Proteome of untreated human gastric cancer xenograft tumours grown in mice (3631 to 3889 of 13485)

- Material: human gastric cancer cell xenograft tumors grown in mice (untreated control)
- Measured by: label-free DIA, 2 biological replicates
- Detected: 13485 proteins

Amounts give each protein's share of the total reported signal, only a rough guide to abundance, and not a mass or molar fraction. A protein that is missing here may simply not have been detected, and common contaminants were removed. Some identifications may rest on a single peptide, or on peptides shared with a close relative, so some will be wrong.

| gene name | protein name | organism | amount (ppm) |
| --- | --- | --- | --- |
| Atp5f1c | ATP synthase F(1) complex subunit gamma, mitochondrial | Mus musculus | 35 |
| POLD2 | DNA polymerase delta subunit 2 | Homo sapiens | 35 |
| VPS45 | Vacuolar protein sorting-associated protein 45 | Homo sapiens | 35 |
| FER | Tyrosine-protein kinase Fer | Homo sapiens | 35 |
| NDUFAF2 | NADH dehydrogenase [ubiquinone] 1 alpha subcomplex assembly factor 2 | Homo sapiens | 35 |
| FAM114A2 | Protein FAM114A2 | Homo sapiens | 35 |
| LLGL1 | Lethal(2) giant larvae protein homolog 1 | Homo sapiens | 35 |
| HECTD4 | Probable E3 ubiquitin-protein ligase HECTD4 | Homo sapiens | 35 |
| NMD3 | 60S ribosomal export protein NMD3 | Homo sapiens | 35 |
| CADM1 | Cell adhesion molecule 1 | Homo sapiens | 35 |
| IQCB1 | IQ calmodulin-binding motif-containing protein 1 | Homo sapiens | 35 |
| BOD1L1 | Biorientation of chromosomes in cell division protein 1-like 1 | Homo sapiens | 35 |
| ATP6V1B2 | V-type proton ATPase subunit B, brain isoform | Homo sapiens | 35 |
| MDC1 | Mediator of DNA damage checkpoint protein 1 | Homo sapiens | 35 |
| Vcl | Vinculin | Mus musculus | 35 |
| MRPL9 | Large ribosomal subunit protein bL9m | Homo sapiens | 35 |
| MRE11 | Double-strand break repair protein MRE11 | Homo sapiens | 35 |
| PRPF3 | U4/U6 small nuclear ribonucleoprotein Prp3 | Homo sapiens | 35 |
| CRNKL1 | Crooked neck-like protein 1 | Homo sapiens | 34 |
| OPTN | Optineurin | Homo sapiens | 34 |
| BCAT2 | Branched-chain-amino-acid aminotransferase, mitochondrial | Homo sapiens | 34 |
| GLT8D1 | Glycosyltransferase 8 domain-containing protein 1 | Homo sapiens | 34 |
| BAZ1A | Bromodomain adjacent to zinc finger domain protein 1A | Homo sapiens | 34 |
| ACOT8 | Acyl-coenzyme A thioesterase 8 | Homo sapiens | 34 |
| Tpd52 | Tumor protein D52 | Mus musculus | 34 |
| PHIP | PH-interacting protein | Homo sapiens | 34 |
| WDFY1 | WD repeat and FYVE domain-containing protein 1 | Homo sapiens | 34 |
| HNMT | Histamine N-methyltransferase | Homo sapiens | 34 |
| ARL6 | ADP-ribosylation factor-like protein 6 | Homo sapiens | 34 |
| XPO7 | Exportin-7 | Homo sapiens | 34 |
| NUMB | Protein numb homolog | Homo sapiens | 34 |
| RAB9A | Ras-related protein Rab-9A | Homo sapiens | 34 |
| CETN2 | Centrin-2 | Homo sapiens | 34 |
| ARMT1 | Damage-control phosphatase ARMT1 | Homo sapiens | 34 |
| Uap1l1 | UDP-N-acetylhexosamine pyrophosphorylase-like protein 1 | Mus musculus | 34 |
| NMNAT1 | Nicotinamide/nicotinic acid mononucleotide adenylyltransferase 1 | Homo sapiens | 34 |
| Shank3 | SH3 and multiple ankyrin repeat domains protein 3 | Mus musculus | 34 |
| CFAP20 | Cilia- and flagella-associated protein 20 | Homo sapiens | 34 |
| GIT1 | ARF GTPase-activating protein GIT1 | Homo sapiens | 34 |
| CDC45 | Cell division control protein 45 homolog | Homo sapiens | 34 |
| CCDC90B | Coiled-coil domain-containing protein 90B, mitochondrial | Homo sapiens | 34 |
| Synj1 | Synaptojanin-1 | Mus musculus | 34 |
| RIGI | Antiviral innate immune response receptor RIG-I | Homo sapiens | 34 |
| MLH1 | DNA mismatch repair protein Mlh1 | Homo sapiens | 34 |
| PITHD1 | PITH domain-containing protein 1 | Homo sapiens | 34 |
| Khsrp | Far upstream element-binding protein 2 | Mus musculus | 34 |
| P01806 | Ig heavy chain V region 441 | Mus musculus | 34 |
| Manf | Mesencephalic astrocyte-derived neurotrophic factor | Mus musculus | 34 |
| COX6B1 | Cytochrome c oxidase subunit 6B1 | Homo sapiens | 34 |
| KLHL22 | Kelch-like protein 22 | Homo sapiens | 34 |
| TRAPPC4 | Trafficking protein particle complex subunit 4 | Homo sapiens | 34 |
| EXOC4 | Exocyst complex component 4 | Homo sapiens | 34 |
| COX16 | Cytochrome c oxidase assembly protein COX16 homolog, mitochondrial | Homo sapiens | 34 |
| NOP53 | Ribosome biogenesis protein NOP53 | Homo sapiens | 34 |
| PHYH | Phytanoyl-CoA dioxygenase, peroxisomal | Homo sapiens | 34 |
| NCAPG | Condensin complex subunit 3 | Homo sapiens | 34 |
| Ppm1f | Protein phosphatase 1F | Mus musculus | 34 |
| Pf4 | Platelet factor 4 | Mus musculus | 34 |
| Rpl22l1 | Ribosomal protein eL22-like 1 | Mus musculus | 34 |
| DHCR24 | Delta(24)-sterol reductase | Homo sapiens | 34 |
| STEAP1 | STEAP1 protein | Homo sapiens | 34 |
| DHX16 | Pre-mRNA-splicing factor ATP-dependent RNA helicase DHX16 | Homo sapiens | 34 |
| MRRF | Ribosome-recycling factor, mitochondrial | Homo sapiens | 34 |
| Aldh16a1 | Aldehyde dehydrogenase family 16 member A1 | Mus musculus | 34 |
| CRTC1 | CREB-regulated transcription coactivator 1 | Homo sapiens | 34 |
| RALGAPB | Ral GTPase-activating protein subunit beta | Homo sapiens | 34 |
| MRPL39 | Large ribosomal subunit protein mL39 | Homo sapiens | 34 |
| Scarb2 | Lysosome membrane protein 2 | Mus musculus | 34 |
| YIF1A | Protein YIF1A | Homo sapiens | 34 |
| FARP2 | FERM, ARHGEF and pleckstrin domain-containing protein 2 | Homo sapiens | 34 |
| PEF1 | Peflin | Homo sapiens | 34 |
| NUFIP2 | FMR1-interacting protein NUFIP2 | Homo sapiens | 34 |
| NCAPH | Condensin complex subunit 2 | Homo sapiens | 34 |
| PLS1 | Plastin-1 | Homo sapiens | 34 |
| UNC45A | Protein unc-45 homolog A | Homo sapiens | 34 |
| DAXX | Death domain-associated protein 6 | Homo sapiens | 34 |
| FUT8 | Alpha-(1,6)-fucosyltransferase | Homo sapiens | 34 |
| LEMD2 | LEM domain-containing protein 2 | Homo sapiens | 34 |
| CDKAL1 | Threonylcarbamoyladenosine tRNA methylthiotransferase | Homo sapiens | 34 |
| SH3PXD2A | SH3 and PX domain-containing protein 2A | Homo sapiens | 34 |
| NOL6 | Nucleolar protein 6 | Homo sapiens | 34 |
| Fasn | Fatty acid synthase | Mus musculus | 34 |
| Lasp1 | LIM and SH3 domain protein 1 | Mus musculus | 34 |
| HLTF | Helicase-like transcription factor | Homo sapiens | 34 |
| Fhl3 | Four and a half LIM domains protein 3 | Mus musculus | 34 |
| RABEPK | Rab9 effector protein with kelch motifs | Homo sapiens | 34 |
| Mcm7 | DNA replication licensing factor MCM7 | Mus musculus | 34 |
| MMADHC | Cobalamin trafficking protein CblD | Homo sapiens | 34 |
| ATP2C1 | Calcium-transporting ATPase type 2C member 1 | Homo sapiens | 34 |
| NDUFA2 | NADH dehydrogenase [ubiquinone] 1 alpha subcomplex subunit 2 | Homo sapiens | 34 |
| COG4 | Conserved oligomeric Golgi complex subunit 4 | Homo sapiens | 34 |
| POLL | DNA polymerase lambda | Homo sapiens | 34 |
| UTP20 | Small subunit processome component 20 homolog | Homo sapiens | 34 |
| Rbpms | RNA-binding protein with multiple splicing | Mus musculus | 34 |
| Synm | Synemin | Mus musculus | 34 |
| RMC1 | Regulator of MON1-CCZ1 complex | Homo sapiens | 34 |
| METAP1 | Methionine aminopeptidase 1 | Homo sapiens | 33 |
| RWDD1 | RWD domain-containing protein 1 | Homo sapiens | 33 |
| Sparc | SPARC | Mus musculus | 33 |
| NDUFB5 | NADH dehydrogenase [ubiquinone] 1 beta subcomplex subunit 5, mitochondrial | Homo sapiens | 33 |
| HAUS8 | HAUS augmin-like complex subunit 8 | Homo sapiens | 33 |
| Hspa5 | Endoplasmic reticulum chaperone BiP | Mus musculus | 33 |
| MED13 | Mediator of RNA polymerase II transcription subunit 13 | Homo sapiens | 33 |
| LIAS | Lipoyl synthase, mitochondrial | Homo sapiens | 33 |
| SMAP2 | Stromal membrane-associated protein 2 | Homo sapiens | 33 |
| Dnajb2 | DnaJ homolog subfamily B member 2 | Mus musculus | 33 |
| Snrnp35 | U11/U12 small nuclear ribonucleoprotein 35 kDa protein | Mus musculus | 33 |
| SPRYD4 | SPRY domain-containing protein 4 | Homo sapiens | 33 |
| SPTLC2 | Serine palmitoyltransferase 2 | Homo sapiens | 33 |
| ANLN | Anillin | Homo sapiens | 33 |
| Apobr | Apolipoprotein B receptor | Mus musculus | 33 |
| Eed | Polycomb protein EED | Mus musculus | 33 |
| Tgfbi | Transforming growth factor-beta-induced protein ig-h3 | Mus musculus | 33 |
| RPS6KA4 | Ribosomal protein S6 kinase alpha-4 | Homo sapiens | 33 |
| MORF4L2 | Mortality factor 4-like protein 2 | Homo sapiens | 33 |
| Tspo | Translocator protein | Mus musculus | 33 |
| Hadh | Hydroxyacyl-coenzyme A dehydrogenase, mitochondrial | Mus musculus | 33 |
| Yipf3 | Protein YIPF3 | Mus musculus | 33 |
| Vasp | Vasodilator-stimulated phosphoprotein | Mus musculus | 33 |
| WASH3P/WASH2P | Putative WAS protein family homolog 3 | Homo sapiens | 33 |
| G6pdx | Glucose-6-phosphate 1-dehydrogenase X | Mus musculus | 33 |
| Itih1 | Inter-alpha-trypsin inhibitor heavy chain H1 | Mus musculus | 33 |
| SFSWAP | Splicing factor, suppressor of white-apricot homolog | Homo sapiens | 33 |
| HEATR1 | HEAT repeat-containing protein 1 | Homo sapiens | 33 |
| FTL | Ferritin light chain | Homo sapiens | 33 |
| HTATSF1 | 17S U2 SnRNP complex component HTATSF1 | Homo sapiens | 33 |
| MOCS2 | Molybdopterin synthase catalytic subunit | Homo sapiens | 33 |
| EML4 | Echinoderm microtubule-associated protein-like 4 | Homo sapiens | 33 |
| Adipoq | Adiponectin | Mus musculus | 33 |
| Prdx3 | Thioredoxin-dependent peroxide reductase, mitochondrial | Mus musculus | 33 |
| Myadm | Myeloid-associated differentiation marker | Mus musculus | 33 |
| Apoc3 | Apolipoprotein C-III | Mus musculus | 33 |
| LAGE3 | EKC/KEOPS complex subunit LAGE3 | Homo sapiens | 33 |
| GGA3 | ADP-ribosylation factor-binding protein GGA3 | Homo sapiens | 33 |
| ATXN10 | Ataxin-10 | Homo sapiens | 33 |
| CRYBG3 | Very large A-kinase anchor protein | Homo sapiens | 33 |
| Vamp8 | Vesicle-associated membrane protein 8 | Mus musculus | 33 |
| Arhgef7 | Rho guanine nucleotide exchange factor 7 | Mus musculus | 33 |
| Rdx | Radixin | Mus musculus | 33 |
| Macroh2a1 | Core histone macro-H2A.1 | Mus musculus | 33 |
| Shroom4 | Protein Shroom4 | Mus musculus | 33 |
| Copa | Coatomer subunit alpha | Mus musculus | 33 |
| DDX24 | ATP-dependent RNA helicase DDX24 | Homo sapiens | 33 |
| AUH | Methylglutaconyl-CoA hydratase, mitochondrial | Homo sapiens | 33 |
| Hip1r | Huntingtin-interacting protein 1-related protein | Mus musculus | 33 |
| ANKRD27 | Ankyrin repeat domain-containing protein 27 | Homo sapiens | 33 |
| ZBTB38 | Zinc finger and BTB domain-containing protein 38 | Homo sapiens | 33 |
| NUBP1 | Cytosolic Fe-S cluster assembly factor NUBP1 | Homo sapiens | 33 |
| ARMC9 | LisH domain-containing protein ARMC9 | Homo sapiens | 33 |
| GALNT5 | Polypeptide N-acetylgalactosaminyltransferase 5 | Homo sapiens | 33 |
| BLOC1S5 | Biogenesis of lysosome-related organelles complex 1 subunit 5 | Homo sapiens | 33 |
| CDK5RAP2 | CDK5 regulatory subunit-associated protein 2 | Homo sapiens | 33 |
| PUM3 | Pumilio homolog 3 | Homo sapiens | 33 |
| SYTL4 | Synaptotagmin-like protein 4 | Homo sapiens | 33 |
| SYNE3 | Nesprin-3 | Homo sapiens | 33 |
| Adh5 | Alcohol dehydrogenase class-3 | Mus musculus | 33 |
| Tor1aip1 | Torsin-1A-interacting protein 1 | Mus musculus | 33 |
| CWC22 | Pre-mRNA-splicing factor CWC22 homolog | Homo sapiens | 33 |
| THUMPD1 | THUMP domain-containing protein 1 | Homo sapiens | 33 |
| TRAPPC9 | Trafficking protein particle complex subunit 9 | Homo sapiens | 33 |
| Pld4 | 5'-3' exonuclease PLD4 | Mus musculus | 33 |
| Zfyve19 | Abscission/NoCut checkpoint regulator | Mus musculus | 33 |
| WIPI2 | WD repeat domain phosphoinositide-interacting protein 2 | Homo sapiens | 33 |
| PRCP | Lysosomal Pro-X carboxypeptidase | Homo sapiens | 33 |
| Sptan1 | Spectrin alpha chain, non-erythrocytic 1 | Mus musculus | 33 |
| ERG28 | Ergosterol biosynthetic protein 28 homolog | Homo sapiens | 33 |
| Azgp1 | Zinc-alpha-2-glycoprotein | Mus musculus | 33 |
| MIER3 | Mesoderm induction early response protein 3 | Homo sapiens | 33 |
| Glg1 | Golgi apparatus protein 1 | Mus musculus | 33 |
| SMURF1 | E3 ubiquitin-protein ligase SMURF1 | Homo sapiens | 33 |
| UBL4A | Ubiquitin-like protein 4A | Homo sapiens | 33 |
| Cryab | Alpha-crystallin B chain | Mus musculus | 33 |
| GBA1 | Lysosomal acid glucosylceramidase | Homo sapiens | 33 |
| UTP25 | U3 small nucleolar RNA-associated protein 25 homolog | Homo sapiens | 32 |
| TSPO | Translocator protein | Homo sapiens | 32 |
| MIPEP | Mitochondrial intermediate peptidase | Homo sapiens | 32 |
| Pygm | Glycogen phosphorylase, muscle form | Mus musculus | 32 |
| P01723 | Ig lambda-1 chain V region | Mus musculus | 32 |
| Atp6v1h | V-type proton ATPase subunit H | Mus musculus | 32 |
| SLFN5 | Schlafen family member 5 | Homo sapiens | 32 |
| MRPL45 | Large ribosomal subunit protein mL45 | Homo sapiens | 32 |
| Ppp4r3a | Serine/threonine-protein phosphatase 4 regulatory subunit 3A | Mus musculus | 32 |
| VPS26B | Vacuolar protein sorting-associated protein 26B | Homo sapiens | 32 |
| Samm50 | Sorting and assembly machinery component 50 homolog | Mus musculus | 32 |
| Plpbp | Pyridoxal phosphate homeostasis protein | Mus musculus | 32 |
| ANKRD16 | Ankyrin repeat domain-containing protein 16 | Homo sapiens | 32 |
| RALGAPA1 | Ral GTPase-activating protein subunit alpha-1 | Homo sapiens | 32 |
| MGAT2 | Alpha-1,6-mannosyl-glycoprotein 2-beta-N-acetylglucosaminyltransferase | Homo sapiens | 32 |
| GNPDA2 | Glucosamine-6-phosphate deaminase 2 | Homo sapiens | 32 |
| Lcp2 | Lymphocyte cytosolic protein 2 | Mus musculus | 32 |
| ACSS2 | Acetyl-coenzyme A synthetase, cytoplasmic | Homo sapiens | 32 |
| Etfa | Electron transfer flavoprotein subunit alpha, mitochondrial | Mus musculus | 32 |
| CIT | Citron Rho-interacting kinase | Homo sapiens | 32 |
| LRCH1 | Leucine-rich repeat and calponin homology domain-containing protein 1 | Homo sapiens | 32 |
| RNF181 | E3 ubiquitin-protein ligase RNF181 | Homo sapiens | 32 |
| Nampt | Nicotinamide phosphoribosyltransferase | Mus musculus | 32 |
| FIP1L1 | Pre-mRNA 3'-end-processing factor FIP1 | Homo sapiens | 32 |
| Epb41 | Protein 4.1 | Mus musculus | 32 |
| TELO2 | Telomere length regulation protein TEL2 homolog | Homo sapiens | 32 |
| MBD2 | Methyl-CpG-binding domain protein 2 | Homo sapiens | 32 |
| TAGLN3 | Transgelin-3 | Homo sapiens | 32 |
| RGL2 | Ral guanine nucleotide dissociation stimulator-like 2 | Homo sapiens | 32 |
| IRS1 | Insulin receptor substrate 1 | Homo sapiens | 32 |
| TOP3A | DNA topoisomerase 3-alpha | Homo sapiens | 32 |
| VPS33A | Vacuolar protein sorting-associated protein 33A | Homo sapiens | 32 |
| STX7 | Syntaxin-7 | Homo sapiens | 32 |
| RRP12 | RRP12-like protein | Homo sapiens | 32 |
| IRF2BPL | Probable E3 ubiquitin-protein ligase IRF2BPL | Homo sapiens | 32 |
| Hspa13 | Heat shock 70 kDa protein 13 | Mus musculus | 32 |
| Tgtp2/Tgtp1 | T-cell-specific guanine nucleotide triphosphate-binding protein 2 | Mus musculus | 32 |
| THADA | tRNA (32-2'-O)-methyltransferase regulator THADA | Homo sapiens | 32 |
| SGSH | N-sulphoglucosamine sulphohydrolase | Homo sapiens | 32 |
| CHID1 | Chitinase domain-containing protein 1 | Homo sapiens | 32 |
| TRIM11 | E3 ubiquitin-protein ligase TRIM11 | Homo sapiens | 32 |
| NUDT16 | U8 snoRNA-decapping enzyme | Homo sapiens | 32 |
| POLE3 | DNA polymerase epsilon subunit 3 | Homo sapiens | 32 |
| RFC1 | Replication factor C subunit 1 | Homo sapiens | 32 |
| Twf2 | Twinfilin-2 | Mus musculus | 32 |
| SENP3 | Sentrin-specific protease 3 | Homo sapiens | 32 |
| APOBEC3G | DNA dC->dU-editing enzyme APOBEC-3G | Homo sapiens | 32 |
| MAP4K5 | Mitogen-activated protein kinase kinase kinase kinase 5 | Homo sapiens | 32 |
| EIF4EBP1 | Eukaryotic translation initiation factor 4E-binding protein 1 | Homo sapiens | 32 |
| CRIP2 | Cysteine-rich protein 2 | Homo sapiens | 32 |
| MALT1 | Mucosa-associated lymphoid tissue lymphoma translocation protein 1 | Homo sapiens | 32 |
| THOC2 | THO complex subunit 2 | Homo sapiens | 32 |
| Mecp2 | Methyl-CpG-binding protein 2 | Mus musculus | 32 |
| PPWD1 | Peptidylprolyl isomerase domain and WD repeat-containing protein 1 | Homo sapiens | 32 |
| Ltbp2 | Latent-transforming growth factor beta-binding protein 2 | Mus musculus | 32 |
| HMMR | Hyaluronan mediated motility receptor | Homo sapiens | 32 |
| Cycs | Cytochrome c, somatic | Mus musculus | 32 |
| MTR | Methionine synthase | Homo sapiens | 32 |
| ABRACL | Costars family protein ABRACL | Homo sapiens | 32 |
| PRRC2A | Protein PRRC2A | Homo sapiens | 32 |
| Lgals3bp | Galectin-3-binding protein | Mus musculus | 32 |
| COG8 | Conserved oligomeric Golgi complex subunit 8 | Homo sapiens | 32 |
| CCS | Copper chaperone for superoxide dismutase | Homo sapiens | 32 |
| TTC28 | Tetratricopeptide repeat protein 28 | Homo sapiens | 32 |
| Trim47 | E3 ubiquitin-protein ligase TRIM47 | Mus musculus | 32 |
| ANKRD54 | Ankyrin repeat domain-containing protein 54 | Homo sapiens | 32 |
| DNAJC10 | DnaJ homolog subfamily C member 10 | Homo sapiens | 32 |
| NCOA6 | Nuclear receptor coactivator 6 | Homo sapiens | 32 |
| CCDC9B | Coiled-coil domain-containing protein 9B | Homo sapiens | 32 |
| Evl | Ena/VASP-like protein | Mus musculus | 32 |
| RHEB | GTP-binding protein Rheb | Homo sapiens | 32 |
| PHRF1 | PHD and RING finger domain-containing protein 1 | Homo sapiens | 32 |
| ME3 | NADP-dependent malic enzyme, mitochondrial | Homo sapiens | 32 |
| DNAJB12 | DnaJ homolog subfamily B member 12 | Homo sapiens | 32 |
| UBE2F | NEDD8-conjugating enzyme UBE2F | Homo sapiens | 32 |
| PEX1 | Peroxisomal ATPase PEX1 | Homo sapiens | 32 |
| RAB3GAP1 | Rab3 GTPase-activating protein catalytic subunit | Homo sapiens | 32 |
| CPSF3 | Cleavage and polyadenylation specificity factor subunit 3 | Homo sapiens | 32 |
| LSM14B | Protein LSM14 homolog B | Homo sapiens | 32 |
| Atp2a3 | Sarcoplasmic/endoplasmic reticulum calcium ATPase 3 | Mus musculus | 32 |
| PLOD2 | Procollagen-lysine,2-oxoglutarate 5-dioxygenase 2 | Homo sapiens | 32 |
| Mcam | Cell surface glycoprotein MUC18 | Mus musculus | 32 |
| HSPBP1 | Hsp70-binding protein 1 | Homo sapiens | 32 |
| TAX1BP1 | Tax1-binding protein 1 | Homo sapiens | 32 |
| Basp1 | Brain acid soluble protein 1 | Mus musculus | 32 |
| PIGS | GPI-anchor transamidase component PIGS | Homo sapiens | 32 |